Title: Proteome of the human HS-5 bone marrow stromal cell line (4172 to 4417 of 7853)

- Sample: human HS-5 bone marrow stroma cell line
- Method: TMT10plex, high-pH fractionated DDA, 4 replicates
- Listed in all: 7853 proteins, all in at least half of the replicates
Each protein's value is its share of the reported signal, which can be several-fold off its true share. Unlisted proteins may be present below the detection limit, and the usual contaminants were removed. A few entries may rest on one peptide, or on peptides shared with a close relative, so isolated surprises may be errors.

gene	description	amount (ppm)
TRAM2	Translocating chain-associated membrane protein 2	38
INCENP	Inner centromere protein	38
UBR3	E3 ubiquitin-protein ligase UBR3	38
RBFOX2	RNA binding protein fox-1 homolog 2	38
APTX	Aprataxin	38
MECP2	Methyl-CpG-binding protein 2	38
DYNLRB1	Dynein light chain roadblock-type 1	38
GFM2	Ribosome-releasing factor 2, mitochondrial	38
FAM83D	Chromosome 20 open reading frame 129	37
DHX32	Putative pre-mRNA-splicing factor ATP-dependent RNA helicase DHX32	37
MRPL18	Large ribosomal subunit protein uL18m	37
HPS5	BLOC-2 complex member HPS5	37
ALKBH5	RNA demethylase ALKBH5	37
AAR2	Protein AAR2 homolog	37
WDR4	tRNA (guanine-N(7)-)-methyltransferase non-catalytic subunit WDR4	37
SCO2	Protein SCO2 homolog, mitochondrial	37
TK1	Thymidine kinase, cytosolic	37
CCNH	Cyclin-H	37
SHTN1	Shootin-1	37
EMC6	ER membrane protein complex subunit 6	37
ZFP36L2	Zinc finger protein 36, C3H1 type-like 2	37
RAB22A	Ras-related protein Rab-22A	37
SLC25A16	Solute carrier family 25 member 16	37
MYH16	Putative uncharacterized protein MYH16	37
ARL3	ADP-ribosylation factor-like protein 3	37
NDUFS7	NADH dehydrogenase [ubiquinone] iron-sulfur protein 7, mitochondrial	37
ITPA	Inosine triphosphate pyrophosphatase	37
NSMAF	Protein FAN	37
CDIPT	CDP-diacylglycerol--inositol 3-phosphatidyltransferase	37
NSUN5	28S rRNA (cytosine-C(5))-methyltransferase	37
TOP3B	DNA topoisomerase	37
NDUFB3	NADH dehydrogenase [ubiquinone] 1 beta subcomplex subunit 3	37
MTMR2	Phosphatidylinositol-3,5-bisphosphate 3-phosphatase MTMR2	37
BBS7	BBSome complex member BBS7	37
KATNAL1	Katanin p60 ATPase-containing subunit A-like 1	37
GLCE	D-glucuronyl C5-epimerase	37
SIPA1L2	Signal-induced proliferation-associated 1-like protein 2	37
INPP5F	Phosphatidylinositide phosphatase SAC2	37
TNS3	Tensin-3	37
GAMT	Guanidinoacetate N-methyltransferase	37
TSSC4	U5 small nuclear ribonucleoprotein TSSC4	37
STXBP4	Syntaxin-binding protein 4	37
H2BC26	Histone H2B type 3-B	37
CD33	Myeloid cell surface antigen CD33	37
COQ9	Ubiquinone biosynthesis protein COQ9, mitochondrial	37
DHX33	ATP-dependent RNA helicase DHX33	37
PRMT7	Protein arginine N-methyltransferase 7	37
CCDC137	Coiled-coil domain-containing protein 137	37
MAK16	Protein MAK16 homolog	37
ANK3	Ankyrin-3	37
SMIM12	Small integral membrane protein 12	37
FSD1	Fibronectin type III and SPRY domain-containing protein 1	37
RIPK2	Receptor-interacting serine/threonine-protein kinase 2	37
WWTR1	WW domain-containing transcription regulator protein 1	37
SLC16A2	Monocarboxylate transporter 8	37
RHOT1	Mitochondrial Rho GTPase 1	37
UPP1	Uridine phosphorylase 1	37
CDK17	Cyclin-dependent kinase 17	36
RAB31	Ras-related protein Rab-31	36
LOXL1	Lysyl oxidase homolog 1	36
LOXL3	Lysyl oxidase homolog 3	36
PDCL	Phosducin-like protein	36
NFX1	Transcriptional repressor NF-X1	36
IFT172	Intraflagellar transport protein 172 homolog	36
E2F8	Transcription factor E2F8	36
STING1	Stimulator of interferon genes protein	36
ZSWIM8	Zinc finger SWIM domain-containing protein 8	36
HDAC3	Histone deacetylase 3	36
SUGP1	SURP and G-patch domain-containing protein 1	36
ARMCX2	Armadillo repeat-containing X-linked protein 2	36
MRPL33	Large ribosomal subunit protein bL33m	36
ZNF800	Zinc finger protein 800	36
MYEF2	Myelin expression factor 2	36
TMBIM6	Bax inhibitor 1	36
PHC2	Polyhomeotic-like protein 2	36
SLC17A5	Sialin	36
RNASEH1	Ribonuclease H1	36
UVRAG	UV radiation resistance-associated gene protein	36
FNBP1	FNBP1 protein	36
ADISSP	Adipose-secreted signaling protein	36
GOLPH3	Golgi phosphoprotein 3	36
HPS3	Hermansky-Pudlak syndrome 3 protein	36
UBAP1	Ubiquitin-associated protein 1	36
VARS2	Valine--tRNA ligase, mitochondrial	36
LSM8	U6 snRNA-associated Sm-like protein LSm8	36
PLXNA4	Plexin-A4	36
RPF1	Ribosome production factor 1	36
SIK3	Serine/threonine-protein kinase SIK3	36
GTF2A1	Transcription initiation factor IIA subunit 1	36
BAIAP2L1	BAR/IMD domain-containing adapter protein 2-like 1	36
OSGEPL1	tRNA N6-adenosine threonylcarbamoyltransferase, mitochondrial	36
HAUS3	HAUS augmin-like complex subunit 3	36
TANC1	Protein TANC1	36
RASSF8	Ras association domain-containing protein 8	36
PRPF39	Pre-mRNA-processing factor 39	36
ROMO1	Reactive oxygen species modulator 1	36
CDS2	Phosphatidate cytidylyltransferase 2	36
MRPL30	Large ribosomal subunit protein uL30m	36
COMMD10	COMM domain-containing protein 10	36
POLR2K	DNA-directed RNA polymerases I, II, and III subunit RPABC4	36
TMED1	Transmembrane emp24 domain-containing protein 1	36
FOXK2	Forkhead box protein K2	36
SIGLEC15	Sialic acid-binding Ig-like lectin 15	36
USP3	Ubiquitin carboxyl-terminal hydrolase 3	36
WDR7	WD repeat-containing protein 7	36
OBI1	ORC ubiquitin ligase 1	36
NQO2	Ribosyldihydronicotinamide dehydrogenase [quinone]	36
HSF1	Heat shock factor protein 1	36
NUDT11	Diphosphoinositol polyphosphate phosphohydrolase 3-beta	36
NDUFAF1	Complex I intermediate-associated protein 30, mitochondrial	36
OBSL1	Obscurin-like protein 1	36
BBS2	Bardet-Biedl syndrome 2 protein homolog	36
DNM1	Dynamin-1	36
GUF1	Translation factor GUF1, mitochondrial	36
NCKIPSD	NCK-interacting protein with SH3 domain	36
NID1	Nidogen-1	36
BCAS2	Pre-mRNA-splicing factor SPF27	35
AGA	N(4)-(beta-N-acetylglucosaminyl)-L-asparaginase	35
SLBP	Histone RNA hairpin-binding protein	35
STK3	Serine/threonine-protein kinase 3	35
TRIM2	Tripartite motif-containing protein 2	35
CPSF4	Cleavage and polyadenylation specificity factor subunit 4	35
CDC34	Ubiquitin-conjugating enzyme E2 R1	35
PHLDA1	Pleckstrin homology-like domain family A member 1	35
RBMS3	RNA-binding motif, single-stranded-interacting protein 3	35
ASB1	Ankyrin repeat and SOCS box protein 1	35
GNA12	Guanine nucleotide-binding protein subunit alpha-12	35
FKBP2	Peptidyl-prolyl cis-trans isomerase FKBP2	35
BBX	HMG box transcription factor BBX	35
RFX1	MHC class II regulatory factor RFX1	35
PTP4A2	Protein tyrosine phosphatase type IVA 2	35
P3H2	Prolyl 3-hydroxylase 2	35
CEP164	Centrosomal protein of 164 kDa	35
TRAFD1	TRAF-type zinc finger domain-containing protein 1	35
MIEF1	Mitochondrial dynamics protein MID51	35
MOCS3	Adenylyltransferase and sulfurtransferase MOCS3	35
KIF7	Kinesin-like protein KIF7	35
NDUFA5	NADH dehydrogenase [ubiquinone] 1 alpha subcomplex subunit 5	35
CCNDBP1	Cyclin-D1-binding protein 1	35
BOLA3	BolA-like protein 3	35
RUFY3	Protein RUFY3	35
PLD1	Phospholipase D1	35
SRA1	Steroid receptor RNA activator 1	35
SNRPF	Small nuclear ribonucleoprotein F	35
YIPF5	Protein YIPF5	35
EMC8	ER membrane protein complex subunit 8	35
GUK1	Guanylate kinase	35
ZFAND1	AN1-type zinc finger protein 1	35
TDP1	Tyrosyl-DNA phosphodiesterase 1	35
SHMT1	Serine hydroxymethyltransferase, cytosolic	35
RNF34	E3 ubiquitin-protein ligase RNF34	35
MYH15	Myosin-15	35
DOHH	Deoxyhypusine hydroxylase	35
STEAP1	STEAP1 protein	35
GDAP2	Ganglioside-induced differentiation-associated protein 2	35
RNF25	E3 ubiquitin-protein ligase RNF25	35
TMED3	Transmembrane emp24 domain-containing protein 3	35
PDXP	Chronophin	35
SCFD2	Sec1 family domain-containing protein 2	35
GPC1	Glypican-1	35
DNAJB14	DnaJ homolog subfamily B member 14	35
SMARCD2	SMARCD2 protein	35
PPP3CB	Serine/threonine-protein phosphatase 2B catalytic subunit beta isoform	34
APLP2	Amyloid beta precursor like protein 2	34
UBL4A	Ubiquitin-like protein 4A	34
MYL9	Myosin regulatory light polypeptide 9	34
YIPF3	Protein YIPF3	34
RRP8	Ribosomal RNA-processing protein 8	34
NGDN	Neuroguidin	34
IGBP1	Immunoglobulin-binding protein 1	34
FAU	40S ribosomal protein S30	34
DNAJC25	DnaJ homolog subfamily C member 25	34
SCAMP4	Secretory carrier-associated membrane protein 4	34
KIF5C	Kinesin heavy chain isoform 5C	34
TCAF1	TRPM8 channel-associated factor 1	34
AK5	Adenylate kinase isoenzyme 5	34
JUP	Junction plakoglobin	34
ZBTB7A	Zinc finger and BTB domain-containing protein 7A	34
AAMDC	Mth938 domain-containing protein	34
ANKRD27	Ankyrin repeat domain-containing protein 27	34
PCOLCE	Procollagen C-endopeptidase enhancer 1	34
EXTL2	Exostosin-like 2	34
INPP4A	Inositol polyphosphate-4-phosphatase type I A	34
L2HGDH	L-2-hydroxyglutarate dehydrogenase, mitochondrial	34
IAH1	Isoamyl acetate-hydrolyzing esterase 1 homolog	34
CDK5RAP1	Mitochondrial tRNA methylthiotransferase CDK5RAP1	34
INTS6	Integrator complex subunit 6	34
ZNF787	Zinc finger protein 787	34
LIN7C	Protein lin-7 homolog C	34
HMG20A	High mobility group protein 20A	34
SIPA1	Signal-induced proliferation-associated protein 1	34
POLE3	DNA polymerase epsilon subunit 3	34
METTL16	RNA N(6)-adenosine-methyltransferase METTL16	34
ITPK1	Inositol-tetrakisphosphate 1-kinase	34
MTERF3	Transcription termination factor 3, mitochondrial	34
POLD2	DNA polymerase delta subunit 2	34
DNAH5	Dynein axonemal heavy chain 5	34
RCL1	RNA 3'-terminal phosphate cyclase-like protein	34
SPAST	Spastin	34
ARL6	ADP-ribosylation factor-like protein 6	34
PLAU	Urokinase-type plasminogen activator	34
KIRREL1	Kin of IRRE-like protein 1	34
THOC6	THO complex subunit 6	34
MSTO1	Protein misato homolog 1	34
TIMP2	Metalloproteinase inhibitor 2	34
MAPK7	Mitogen-activated protein kinase 7	34
RSBN1	Round spermatid basic protein 1	34
ZNF706	Zinc finger protein 706	34
LRRC38	Leucine-rich repeat-containing protein 38	34
SLC12A9	Solute carrier family 12 member 9	34
KCTD9	BTB/POZ domain-containing protein KCTD9	34
SNX25	Sorting nexin-25	34
ATG9A	Autophagy-related protein 9A	34
GRK2	Beta-adrenergic receptor kinase 1	34
F3	Tissue factor	34
SPTLC3	Serine palmitoyltransferase 3	34
NMT2	Glycylpeptide N-tetradecanoyltransferase 2	34
DCAF10	DDB1- and CUL4-associated factor 10	34
RBM42	RNA-binding protein 42	34
TUBGCP6	Gamma-tubulin complex component 6	33
TRUB1	Pseudouridylate synthase TRUB1	33
ATP7A	Copper-transporting ATPase 1	33
RWDD4	RWD domain containing 4A	33
PON2	Paraoxonase 2, isoform CRA_a	33
ZNF143	Zinc finger protein 143	33
PPP2CA	Serine/threonine-protein phosphatase 2A catalytic subunit alpha isoform	33
KIF3B	Kinesin-like protein KIF3B	33
RBX1	E3 ubiquitin-protein ligase RBX1	33
ADA	Adenosine deaminase	33
CARNMT1	Carnosine N-methyltransferase	33
NOP9	Nucleolar protein 9	33
MANEA	Glycoprotein endo-alpha-1,2-mannosidase	33
TANC2	Protein TANC2	33
SEP15	15 kDa selenoprotein	33
REL	Proto-oncogene c-Rel	33
MACO1	Macoilin	33
HDHD5	Haloacid dehalogenase-like hydrolase domain-containing 5	33
PARP2	Poly [ADP-ribose] polymerase	33
DSCR3	Down syndrome critical region protein 3	33
RAP2B	Ras-related protein Rap-2b	33
SUMO2	Small ubiquitin-related modifier 2	33
TBC1D17	TBC1 domain family member 17	33
LEO1	RNA polymerase-associated protein LEO1	33
SHFL	Shiftless antiviral inhibitor of ribosomal frameshifting protein	33
INTS14	Integrator complex subunit 14	33
NSMCE2	E3 SUMO-protein ligase NSE2	33